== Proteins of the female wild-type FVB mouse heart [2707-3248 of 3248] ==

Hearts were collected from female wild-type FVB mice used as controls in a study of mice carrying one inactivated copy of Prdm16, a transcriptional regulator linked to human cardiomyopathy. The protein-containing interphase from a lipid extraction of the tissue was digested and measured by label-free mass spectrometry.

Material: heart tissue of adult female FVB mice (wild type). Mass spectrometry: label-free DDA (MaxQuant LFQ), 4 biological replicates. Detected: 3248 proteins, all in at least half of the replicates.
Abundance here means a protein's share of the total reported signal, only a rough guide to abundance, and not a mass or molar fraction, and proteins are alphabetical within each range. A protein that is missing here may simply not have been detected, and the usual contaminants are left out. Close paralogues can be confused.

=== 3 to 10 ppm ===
1110002E22Rik Uncharacterized protein C4orf54 homolog
2310061I04Rik RIKEN cDNA 2310061I04 gene
Abi3bp ABI family member 3 binding protein
Adam9 Disintegrin and metalloproteinase domain-containing protein 9
Adpgk ADP-dependent glucokinase
Ahsa2 Activator of 90 kDa heat shock protein ATPase homolog 2
Akt2/Akt3 RAC-beta serine/threonine-protein kinase
Alas1 5-aminolevulinate synthase, non-specific, mitochondrial
Aldh1l2 Mitochondrial 10-formyltetrahydrofolate dehydrogenase
Alkbh7 Alpha-ketoglutarate-dependent dioxygenase alkB homolog 7, mitochondrial
Ambp Protein AMBP
Anapc1 Anaphase-promoting complex subunit 1
Ankrd1 Ankyrin repeat domain-containing protein 1
Ap1g1 AP-1 complex subunit gamma-1
Appl2 DCC-interacting protein 13-beta
Aprt Adenine phosphoribosyltransferase
Aqp7 Aquaporin-7
Arfip1 Arfaptin-1
Arhgef1 Rho guanine nucleotide exchange factor 1
Arl3 ADP-ribosylation factor-like protein 3
Arpp19 cAMP-regulated phosphoprotein 19
Atp13a1 Endoplasmic reticulum transmembrane helix translocase
Baz1b Tyrosine-protein kinase BAZ1B
Calcrl Calcitonin gene-related peptide type 1 receptor
Carm1 Histone-arginine methyltransferase CARM1
Cbx5 Chromobox protein homolog 5
Ccdc93 Coiled-coil domain-containing protein 93
Cdc42ep1 Cdc42 effector protein 1
Cdc5l Cell division cycle 5-like protein
Cdkn1b Cyclin-dependent kinase inhibitor 1B
Chd4 Chromodomain-helicase-DNA-binding protein 4
Cmas N-acylneuraminate cytidylyltransferase
Cnn3 Calponin-3
Cope Coatomer subunit epsilon
Copg2 Coatomer subunit gamma-2
Cox18 Cytochrome c oxidase assembly protein COX18, mitochondrial
Cox19 Cytochrome c oxidase assembly protein COX19
Creld1 Protein disulfide isomerase Creld1
Cyp4b1 Cytochrome P450 4B1
Czib CXXC motif containing zinc binding protein
D17h6s53e Uncharacterized protein C6orf47 homolog
Dcaf11 DDB1- and CUL4-associated factor 11
Ddx46 Probable ATP-dependent RNA helicase DDX46
Dnajc13 DnaJ heat shock protein family (Hsp40) member C13
Dnajc4 DnaJ homolog subfamily C member 4
Dohh Deoxyhypusine hydroxylase
Drap1 Dr1-associated corepressor
Eif4e3 Eukaryotic translation initiation factor 4E type 3
Elmo1 Engulfment and cell motility protein 1
Eng Endoglin
Eral1 GTPase Era, mitochondrial
Erc1 ELKS/Rab6-interacting/CAST family member 1
Exoc5 Exocyst complex component 5
Faf2 FAS-associated factor 2
Fbln1 Fibulin-1
Fcgrt IgG receptor FcRn large subunit p51
Fcho2 F-BAR domain only protein 2
Fmnl1 Formin-like protein 1
Galk1 Galactokinase
Gga2 ADP-ribosylation factor-binding protein GGA2
Ggt5 Glutathione hydrolase 5 proenzyme
Glrx5 Glutaredoxin-related protein 5, mitochondrial
Gm12185 Predicted gene 12185
Gmpr2 GMP reductase 2
Gpam Glycerol-3-phosphate acyltransferase 1, mitochondrial
Gsk3a Glycogen synthase kinase-3 alpha
Hddc3 Guanosine-3',5'-bis(diphosphate) 3'-pyrophosphohydrolase MESH1
Hdhd3 Haloacid dehalogenase-like hydrolase domain-containing protein 3
Htatip2 Protein HTATIP2
Ifitm3/Ifitm2 Interferon-induced transmembrane protein 3
Igfals Insulin-like growth factor-binding protein complex acid labile subunit
Impdh2 Inosine-5'-monophosphate dehydrogenase 2
Inf2 Inverted formin-2
Ipo4 Importin-4
Itga2 Integrin alpha-2
Itih3 Inter-alpha-trypsin inhibitor heavy chain H3
Itpa Inosine triphosphate pyrophosphatase
Itsn1 Intersectin-1
Kpna6/Kpna1 Importin subunit alpha-7
L3hypdh Trans-L-3-hydroxyproline dehydratase
Lamp1 Lysosome-associated membrane glycoprotein 1
Lancl2 LanC-like protein 2
Lgals3bp Galectin-3-binding protein
Lima1 LIM domain and actin-binding protein 1
Ly6g6f Ly6g6f protein
Lztfl1 Leucine zipper transcription factor-like protein 1
Magt1 Dolichyl-diphosphooligosaccharide--protein glycosyltransferase subunit MAGT1
Map2k2 Dual specificity mitogen-activated protein kinase kinase 2
Mblac2 Acyl-coenzyme A thioesterase MBLAC2
Mfn2 Mitofusin-2
Mkrn2 E3 ubiquitin-protein ligase makorin-2
Mlec Malectin
Mogs Mannosyl-oligosaccharide glucosidase
Mrps18b Small ribosomal subunit protein mS40
Myef2 Myelin expression factor 2
Myo6 Unconventional myosin-VI
Naa35 N-alpha-acetyltransferase 35, NatC auxiliary subunit
Nfkb1 Nuclear factor NF-kappa-B p105 subunit
Nkiras2 NF-kappa-B inhibitor-interacting Ras-like protein 2
Nmi N-myc-interactor
Nr3c1 Glucocorticoid receptor
Nsun4 5-cytosine rRNA methyltransferase NSUN4
Nubp2 Cytosolic Fe-S cluster assembly factor NUBP2
Nudcd3 NudC domain-containing protein 3
Nup35 Nucleoporin NUP35
Nup54 Nuclear pore complex protein Nup54
Osbpl1a Oxysterol-binding protein-related protein 1
Osgep tRNA N6-adenosine threonylcarbamoyltransferase
P01638 Ig kappa chain V-V region L6
Pclo Protein piccolo
Pcmtd1 Protein-L-isoaspartate O-methyltransferase domain-containing protein 1
Pgam5 Serine/threonine-protein phosphatase PGAM5, mitochondrial
Phospho1 Phosphoethanolamine/phosphocholine phosphatase
Pip4k2c Phosphatidylinositol 5-phosphate 4-kinase type-2 gamma
Pkn1 Serine/threonine-protein kinase N1
Plcg1 1-phosphatidylinositol 4,5-bisphosphate phosphodiesterase gamma-1
Polr2m Polymerase (RNA) II (DNA directed) polypeptide M
Pon1 Serum paraoxonase/arylesterase 1
Ppfia1 Ppfia1 protein
Ppp3cb Serine/threonine-protein phosphatase 2B catalytic subunit beta isoform
Prkcq Protein kinase C theta type
Prmt5 Protein arginine N-methyltransferase 5
Pros1 Vitamin K-dependent protein S
Prrc2a Protein PRRC2A
Ptpn12 Tyrosine-protein phosphatase non-receptor type 12
Ptprj Receptor-type tyrosine-protein phosphatase eta
Rab3gap1 Rab3 GTPase-activating protein catalytic subunit
Rabgap1l Rab GTPase-activating protein 1-like
Rars2 Probable arginine--tRNA ligase, mitochondrial
Rgs10 Regulator of G-protein signaling 10
Rhob Rho-related GTP-binding protein RhoB
Sart1 U4/U6.U5 tri-snRNP-associated protein 1
Scfd2 Sec1 family domain-containing protein 2
Sdhaf4 Succinate dehydrogenase assembly factor 4, mitochondrial
Serpina3m Serine protease inhibitor A3M
Serpind1 Heparin cofactor 2
Setd7 Histone-lysine N-methyltransferase SETD7
Skic2 Superkiller complex protein 2
Slain2 SLAIN motif-containing protein 2
Slc25a10 Mitochondrial dicarboxylate carrier
Slc44a1 Choline transporter-like protein 1
Smc3 Structural maintenance of chromosomes protein 3
Snf8 Vacuolar-sorting protein SNF8
Snw1 SNW domain-containing protein 1
Sparc SPARC
Spef2 Sperm flagellar 2
Sqstm1 Sequestosome-1
Srp68 Signal recognition particle subunit SRP68
Stab1 Stabilin-1
Stat5a Signal transducer and activator of transcription 5A
Strip2 Striatin-interacting proteins 2
Strn Striatin
Strn4 Striatin-4
Synj1 Synaptojanin-1
Taok3 Serine/threonine-protein kinase TAO3
Tap1 Antigen peptide transporter 1
Tbcc Tubulin-specific chaperone C
Them4 Acyl-coenzyme A thioesterase THEM4
Tial1 Nucleolysin TIAR
Timm10 Mitochondrial import inner membrane translocase subunit Tim10
Tmco1 Calcium load-activated calcium channel
Tmem161a Transmembrane protein 161A
Trip12 E3 ubiquitin-protein ligase TRIP12
Tsc22d4 TSC22 domain family protein 4
Tsnax Translin-associated protein X
Tspan14 Tetraspanin-14
Tuba3a Tubulin alpha-3 chain
Tubb6 Tubulin beta-6 chain
Ube2o (E3-independent) E2 ubiquitin-conjugating enzyme UBE2O
Ube4a Ubiquitin conjugation factor E4 A
Vps33b Vacuolar protein sorting-associated protein 33B
Vps52 Vacuolar protein sorting-associated protein 52 homolog
Wdr44 WD repeat-containing protein 44
Wdr82 WD repeat-containing protein 82
Wdtc1 WD and tetratricopeptide repeats protein 1
Wls Protein wntless homolog
Ykt6 Synaptobrevin homolog YKT6

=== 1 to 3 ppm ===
Abcc4 ATP-binding cassette sub-family C member 4
Abcc8 ATP-binding cassette sub-family C member 8
Abcd1 ATP-binding cassette sub-family D member 1
Ablim3 Actin-binding LIM protein 3
Abr Active breakpoint cluster region-related protein
Adcy9 Adenylate cyclase type 9
Akr1c14 3-alpha-hydroxysteroid dehydrogenase type 1
Aktip AKT-interacting protein
Aldh16a1 Aldehyde dehydrogenase family 16 member A1
Alkbh3 Alpha-ketoglutarate-dependent dioxygenase alkB homolog 3
Alpk2 Alpha-protein kinase 2
Ankrd17 Ankyrin repeat domain-containing protein 17
Ap1m1 AP-1 complex subunit mu-1
Apob Apolipoprotein B-100
App Amyloid-beta precursor protein
Arap1 Arf-GAP with Rho-GAP domain, ANK repeat and PH domain-containing protein 1
Arhgef12 Rho guanine nucleotide exchange factor 12
Arhgef2 Rho guanine nucleotide exchange factor 2
Arhgef6 Rho guanine nucleotide exchange factor 6
Arrb1 Beta-arrestin-1
Aspscr1 Tether containing UBX domain for GLUT4
Ate1 Arginyl-tRNA--protein transferase 1
Atg5 Autophagy protein 5
Atp6v1g1 V-type proton ATPase subunit G 1
Atp8a1 Phospholipid-transporting ATPase IA
Atxn2l Ataxin-2-like protein
Bcas2 Pre-mRNA-splicing factor SPF27
Bcas3 BCAS3 microtubule associated cell migration factor
Bccip BRCA2 and CDKN1A-interacting protein
Birc6 Dual E2 ubiquitin-conjugating enzyme/E3 ubiquitin-protein ligase BIRC6
Bles03 UPF0696 protein C11orf68 homolog
Bri3bp BRI3-binding protein
Brox BRO1 domain-containing protein BROX
Ca3 Carbonic anhydrase 3
Camk2a Calcium/calmodulin-dependent protein kinase type II subunit alpha
Cbr3 Carbonyl reductase [NADPH] 3
Ccdc25 Coiled-coil domain-containing protein 25
Cd47 Leukocyte surface antigen CD47
Cd74 H-2 class II histocompatibility antigen gamma chain
Celf1 CUGBP Elav-like family member 1
Cep68 Centrosomal protein of 68 kDa
Chmp3 Charged multivesicular body protein 3
Cnot1 CCR4-NOT transcription complex subunit 1
Cnpy4 Protein canopy homolog 4
Cog3 Conserved oligomeric Golgi complex subunit 3
Cog5 Conserved oligomeric Golgi complex subunit 5
Col6a5 Collagen alpha-5(VI) chain
Corin Atrial natriuretic peptide-converting enzyme
Coro7 Coronin-7
Cpne2 Copine-2
Cpt1a Carnitine O-palmitoyltransferase 1, liver isoform
Crybg3 Beta-gamma crystallin domain containing 3
Csk Tyrosine-protein kinase CSK
Cstf2 Cleavage stimulation factor subunit 2
Cuedc1 CUE domain-containing protein 1
Cyth4/Tmf1 Cytohesin-4
Dab2 Disabled homolog 2
Dctn3 Dynactin subunit 3
Ddx42 ATP-dependent RNA helicase DDX42
Dhx29 ATP-dependent RNA helicase DHX29
Dnajb11 DnaJ homolog subfamily B member 11
Dnm3 Dynamin-3
Dock6 Dedicator of cytokinesis protein 6
Dok7 Protein Dok-7
Drg2 Developmentally-regulated GTP-binding protein 2
Dtd2 D-aminoacyl-tRNA deacylase 2
Edf1 Endothelial differentiation-related factor 1
Efnb1 Ephrin-B1
Egln1 Egl nine homolog 1
Elac2 Zinc phosphodiesterase ELAC protein 2
Engase Cytosolic endo-beta-N-acetylglucosaminidase
Entpd1 Ectonucleoside triphosphate diphosphohydrolase 1
Ergic1 Endoplasmic reticulum-Golgi intermediate compartment protein 1
Erlec1 Endoplasmic reticulum lectin 1
Ewsr1 RNA-binding protein EWS
Exoc2 Exocyst complex component 2
F13b Coagulation factor XIII B chain
Fadd FAS-associated death domain protein
Fars2 Phenylalanine--tRNA ligase, mitochondrial
Fbl rRNA 2'-O-methyltransferase fibrillarin
Fnbp1 Formin-binding protein 1
Fry Protein furry homolog
G3bp2 Ras GTPase-activating protein-binding protein 2
Gab1 GRB2-associated-binding protein 1
Gar1 H/ACA ribonucleoprotein complex subunit 1
Gba1 Lysosomal acid glucosylceramidase
Gbf1 Golgi-specific brefeldin A-resistance guanine nucleotide exchange factor 1
Gbp6 Guanylate-binding protein 6
Gdpd1 Lysophospholipase D GDPD1
Gfod1 Glucose-fructose oxidoreductase domain-containing protein 1
Gigyf2 GRB10-interacting GYF protein 2
Gipc1 PDZ domain-containing protein GIPC1
Git2 ARF GTPase-activating protein GIT2
Glb1 Beta-galactosidase
Gm4841 Interferon-gamma-inducible GTPase Ifgga3 protein
Gmppa Mannose-1-phosphate guanylyltransferase regulatory subunit alpha
Golga1 Golgin subfamily A member 1
Golga7 Golgin subfamily A member 7
Gosr2 Golgi SNAP receptor complex member 2
Gripap1 GRIP1-associated protein 1
Gstt2 Glutathione S-transferase theta-2
Gtpbp3 5-taurinomethyluridine-[tRNA] synthase subunit GTPB3, mitochondrial
Gucy1a1 Guanylate cyclase soluble subunit alpha-1
Hars2 Histidine--tRNA ligase, mitochondrial
Hexa Beta-hexosaminidase subunit alpha
Hikeshi Protein Hikeshi
Hip1 Huntingtin-interacting protein 1
Hist1h2ap/Hist1h2ao/Hist1h2an/… Histone H2A type 1-P
Hmgn5 High mobility group nucleosome-binding domain-containing protein 5
Hsbp1 Heat shock factor-binding protein 1
Hsd11b1 11-beta-hydroxysteroid dehydrogenase 1
Icam1 Intercellular adhesion molecule 1
Ikbkb Inhibitor of nuclear factor kappa-B kinase subunit beta
Ilkap Integrin-linked kinase-associated serine/threonine phosphatase 2C
Inpp4a Type I inositol 3,4-bisphosphate 4-phosphatase
Irag1 Inositol 1,4,5-triphosphate receptor associated 1
Itpr1 Inositol 1,4,5-trisphosphate-gated calcium channel ITPR1
Itsn2 Intersectin-2
Jak1 Tyrosine-protein kinase JAK1
Kalrn Kalirin
Kcnq1 Potassium voltage-gated channel subfamily KQT member 1
Kif15 Kinesin-like protein KIF15
Kif2a Kinesin-like protein KIF2A
Klhl31 Kelch-like protein 31
Ldah Lipid droplet-associated hydrolase
Lemd2 LEM domain-containing protein 2
Lgals9 Galectin-9
Lgalsl Galectin-related protein
Lipt1 Lipoyl amidotransferase LIPT1, mitochondrial
Lrrc8a Volume-regulated anion channel subunit LRRC8A
Map4k4 Mitogen-activated protein kinase kinase kinase kinase 4
Marchf5 E3 ubiquitin-protein ligase MARCHF5
Mark2 Serine/threonine-protein kinase MARK2
Me2 NAD-dependent malic enzyme, mitochondrial
Methig1 Methyltransferase hypoxia inducible domain containing 1
Mfge8 Lactadherin
Mindy2 Ubiquitin carboxyl-terminal hydrolase MINDY-2
Mprip Myosin phosphatase Rho-interacting protein
Mrpl35 Large ribosomal subunit protein bL35m
Mrpl52 Large ribosomal subunit protein mL52
Mrpl54 Large ribosomal subunit protein mL54
Mrps11 Small ribosomal subunit protein uS11m
Mtatp8 ATP synthase F(0) complex subunit 8
Mthfd1l Monofunctional C1-tetrahydrofolate synthase, mitochondrial
Mtr Methionine synthase
Myh8 Myosin-8
Myo1b Unconventional myosin-Ib
Myof Myoferlin
Nasp Nuclear autoantigenic sperm protein
Nbas Neuroblastoma amplified sequence
Nbeal1 Neurobeachin like 1
Nbeal2 Neurobeachin-like protein 2
Ncam1 Neural cell adhesion molecule 1
Nck1 SH2/SH3 adapter protein Nck1
Ncln BOS complex subunit NCLN
Ncstn Nicastrin
Ndc1 Nucleoporin NDC1
Nfkb2 Nuclear factor NF-kappa-B p100 subunit
Nherf1 Na(+)/H(+) exchange regulatory cofactor NHE-RF1
Nos3 Nitric oxide synthase 3
Nsun2 RNA cytosine C(5)-methyltransferase NSUN2
Ntmt1 N-terminal Xaa-Pro-Lys N-methyltransferase 1
Nudt16 U8 snoRNA-decapping enzyme
Nudt19 Acyl-coenzyme A diphosphatase NUDT19
Nup133 Nuclear pore complex protein Nup133
Nup155 Nuclear pore complex protein Nup155
Nup98 Nuclear pore complex protein Nup98-Nup96
Ogfr Opioid growth factor receptor
Optn Optineurin
Osbpl6 Oxysterol-binding protein-related protein 6
Pacs1 Phosphofurin acidic cluster sorting protein 1
Papss2 Bifunctional 3'-phosphoadenosine 5'-phosphosulfate synthase 2
Parp9 Protein mono-ADP-ribosyltransferase PARP9
Pcolce Procollagen C-endopeptidase enhancer 1
Pde4a 3',5'-cyclic-AMP phosphodiesterase 4A
Pds5b Sister chromatid cohesion protein PDS5 homolog B
Pex1 Peroxisomal ATPase PEX1
Pex11b Peroxisomal membrane protein 11B
Pex3 Peroxisomal biogenesis factor 3
Phactr4/Phactr1 Phosphatase and actin regulator 4
Pi4k2a Phosphatidylinositol 4-kinase type 2-alpha
Pkia cAMP-dependent protein kinase inhibitor alpha
Pkn2 Serine/threonine-protein kinase N2
Plekho2 Pleckstrin homology domain-containing family O member 2
Plod1 Procollagen-lysine,2-oxoglutarate 5-dioxygenase 1
Plpp3 Phospholipid phosphatase 3
Pnn Pinin
Poglut1 Protein O-glucosyltransferase 1
Polr2a DNA-directed RNA polymerase II subunit RPB1
Pomgnt1 Protein O-linked-mannose beta-1,2-N-acetylglucosaminyltransferase 1
Ppdpf Pancreatic progenitor cell differentiation and proliferation factor
Ppm1g Protein phosphatase 1G
Ppp2r5b Serine/threonine-protein phosphatase 2A 56 kDa regulatory subunit beta isoform
Prkcd Protein kinase C delta type
Psmg1 Proteasome assembly chaperone 1
Pygl Glycogen phosphorylase, liver form
Q0VG49 Uncharacterized protein C15orf61 homolog
Q8C3W1 Uncharacterized protein C1orf198 homolog
Qsox1 Sulfhydryl oxidase 1
Rab9a Ras-related protein Rab-9A
Rabep2 Rab GTPase-binding effector protein 2
Rabgap1 Rab GTPase-activating protein 1
Rad23a UV excision repair protein RAD23 homolog A
Rae1 mRNA export factor
Ralgapa1 Ral GTPase-activating protein subunit alpha-1
Raly RNA-binding protein Raly
Rap1gap2 Rap1 GTPase-activating protein 2
Rap2c Ras-related protein Rap-2c
Rbbp7 Histone-binding protein RBBP7
Rbbp9 Serine hydrolase RBBP9
Rbm17 Splicing factor 45
Rbm25 RNA-binding protein 25
Rbmx/Rbmxl1 RNA-binding motif protein, X chromosome
Rbp1 Retinol-binding protein 1
Relch RAB11-binding protein RELCH
Retreg3 Reticulophagy regulator 3
Rexo2 Oligoribonuclease, mitochondrial
Rgs6 Regulator of G-protein signaling 6
Ric8a Chaperone Ric-8A
Ripor1 Rho family-interacting cell polarization regulator 1
Rmdn3 Regulator of microtubule dynamics protein 3
RO60 RNA-binding protein Ro60
Rpa1 Replication protein A 70 kDa DNA-binding subunit
Rprd1b Regulation of nuclear pre-mRNA domain-containing protein 1B
Rps6kb1 Ribosomal protein S6 kinase beta-1
S100a9 Protein S100-A9
Samd4a Protein Smaug homolog 1
Sart3 Spliceosome associated factor 3, U4/U6 recycling protein
Sbf1 Myotubularin-related protein 5
Schip1/Iqcj-Schip1 Schwannomin-interacting protein 1
Scn5a Sodium channel protein type 5 subunit alpha
Sec23b Protein transport protein Sec23B
Serpina3n Serine protease inhibitor A3N
Serpinf1 Pigment epithelium-derived factor
Sh3bgrl3 SH3 domain-binding glutamic acid-rich-like protein 3
Sh3gl1 Endophilin-A2
Slc12a2 Solute carrier family 12 member 2
Slc12a4 Solute carrier family 12 member 4
Slfn5 Schlafen family member 5
Smpdl3a Cyclic GMP-AMP phosphodiesterase SMPDL3A
Sntb2 Beta-2-syntrophin
Snx6 Sorting nexin-6
Snx9 Sorting nexin-9
Son Protein SON
Sp100 Nuclear autoantigen Sp-100
Sphk2 Sphingosine kinase 2
Srsf11 Serine and arginine-rich splicing factor 11
Ssrp1 FACT complex subunit SSRP1
Stim1 Stromal interaction molecule 1
Stt3b Dolichyl-diphosphooligosaccharide--protein glycosyltransferase subunit STT3B
Stx6 Syntaxin-6
Stxbp2 Syntaxin-binding protein 2
Surf1 Surfeit locus protein 1
Syn2 Synapsin-2
Sytl4 Synaptotagmin-like protein 4
Tab1 TGF-beta-activated kinase 1 and MAP3K7-binding protein 1
Tap2 Antigen peptide transporter 2
Tbc1d9b TBC1 domain family member 9B
TCAIM T-cell activation inhibitor, mitochondrial
Tcp11l2 T-complex protein 11-like protein 2
Tesc Calcineurin B homologous protein 3
Thnsl1 Threonine synthase-like 1
Timm10b Mitochondrial import inner membrane translocase subunit Tim10 B
Tmed2 Transmembrane emp24 domain-containing protein 2
Tmed7 Transmembrane emp24 domain-containing protein 7
Trappc11 Trafficking protein particle complex subunit 11
Trappc8 Trafficking protein particle complex 8
Trim63 E3 ubiquitin-protein ligase TRIM63
Trp53i11 Tumor protein p53-inducible protein 11
Tsc2 Tuberin
Tspan9 Tetraspanin-9
Tubg1/Tubg2 Tubulin gamma-1 chain
Uba7 Ubiquitin-like modifier-activating enzyme 7
Ubac1 Ubiquitin-associated domain-containing protein 1
Ube2b/Ube2a Ubiquitin-conjugating enzyme E2 B
Ube3c Ubiquitin-protein ligase E3C
Ubr1 E3 ubiquitin-protein ligase UBR1
Ubtf Nucleolar transcription factor 1
Ubxn4 UBX domain-containing protein 4
Unc13d Protein unc-13 homolog D
Unc45a Protein unc-45 homolog A
Usp19 Ubiquitin carboxyl-terminal hydrolase 19
Usp2 Ubiquitin carboxyl-terminal hydrolase 2
Usp24 Ubiquitin carboxyl-terminal hydrolase 24
Usp39 Ubiquitin carboxyl-terminal hydrolase 39
Usp7 Ubiquitin carboxyl-terminal hydrolase 7
Vps11 Vacuolar protein sorting-associated protein 11 homolog
Vps16 Vacuolar protein sorting-associated protein 16 homolog
Vps26c Vacuolar protein sorting-associated protein 26C
Wasf2 Actin-binding protein WASF2
Washc1 WASH complex subunit 1
Wdr5 WD repeat-containing protein 5
Wdsub1 WD repeat, SAM and U-box domain-containing protein 1
Yipf3 Protein YIPF3
Zc3h7b Zinc finger CCCH type containing 7B
Zfr Zinc finger RNA-binding protein
Zfyve21 Zinc finger FYVE domain-containing protein 21
Znf207 BUB3-interacting and GLEBS motif-containing protein ZNF207
Zpr1 Zinc finger protein ZPR1

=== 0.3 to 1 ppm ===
Aarsd1 Alanyl-tRNA editing protein Aarsd1
Acsl5 Long-chain-fatty-acid--CoA ligase 5
Agpat2 1-acyl-sn-glycerol-3-phosphate acyltransferase beta
Agps Alkyldihydroxyacetonephosphate synthase, peroxisomal
Agt Angiotensinogen
Arhgap45 Rho GTPase-activating protein 45
Armc10 Armadillo repeat-containing protein 10
C6 Complement component C6
Cars1 Cysteine--tRNA ligase, cytoplasmic
Cdkn2aip CDKN2A-interacting protein
Cnot10 CCR4-NOT transcription complex subunit 10
Col14a1 Collagen alpha-1(XIV) chain
Col2a1 Collagen alpha-1(II) chain
Commd10 COMM domain-containing protein 10
Ctps2 CTP synthase 2
Dcaf6 DDB1 and CUL4 associated factor 6
Dera Deoxyribose-phosphate aldolase
Eif2b3 Translation initiation factor eIF2B subunit gamma
Eif2b4 Translation initiation factor eIF2B subunit delta
Elp1 Elongator complex protein 1
Erbin Erbin
F11r Junctional adhesion molecule A
Fam98a Protein FAM98A
Fbxo30 F-box only protein 30
Fip1l1 Pre-mRNA 3'-end-processing factor FIP1
Galnt2 Polypeptide N-acetylgalactosaminyltransferase 2
Hddc2 5'-deoxynucleotidase HDDC2
Htatsf1 17S U2 SnRNP complex component HTATSF1
Igfbp7 Insulin-like growth factor-binding protein 7
Inpp4b Type II inositol 3,4-bisphosphate 4-phosphatase
Irgm2 Immunity-related GTPase family M protein 2
Lmf1 Lipase maturation factor 1
Mief1 Mitochondrial dynamics protein MID51
Mpp7 MAGUK p55 subfamily member 7
Mrm3 rRNA methyltransferase 3, mitochondrial
Mta2 Metastasis-associated protein MTA2
Mustn1 Musculoskeletal embryonic nuclear protein 1
Nrbp1 Nuclear receptor-binding protein
Ntpcr Cancer-related nucleoside-triphosphatase homolog
Parp10 Protein mono-ADP-ribosyltransferase PARP10
Pde3a cGMP-inhibited 3',5'-cyclic phosphodiesterase 3A
Plcb1 1-phosphatidylinositol 4,5-bisphosphate phosphodiesterase beta-1
Plekha5 Pleckstrin homology domain containing, family A member 5
Prpf4 U4/U6 small nuclear ribonucleoprotein Prp4
Ptbp2 Polypyrimidine tract-binding protein 2
Qtrt1 Queuine tRNA-ribosyltransferase catalytic subunit 1
Reep1 Receptor expression-enhancing protein 1
Rigi Antiviral innate immune response receptor RIG-I
Scly Selenocysteine lyase
Sec24d SEC24 homolog D, COPII coat complex component
Serpina1d Alpha-1-antitrypsin 1-4
Serpinb2 Plasminogen activator inhibitor 2, macrophage
Snx15 Sorting nexin-15
Spag7 Sperm-associated antigen 7
Srpk2 SRSF protein kinase 2
Stx4 Syntaxin-4
Syne2 Nesprin-2
Tcerg1 Transcription elongation regulator 1
Th Tyrosine 3-monooxygenase
Tnrc6b Trinucleotide repeat-containing gene 6B protein
Trappc12 Trafficking protein particle complex subunit 12
Trim21 E3 ubiquitin-protein ligase TRIM21
Vps13d Vacuolar protein sorting 13D
Zfyve16 Zinc finger FYVE domain-containing protein 16

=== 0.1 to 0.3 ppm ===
Micu2 Calcium uptake protein 2, mitochondrial
Ube2f NEDD8-conjugating enzyme UBE2F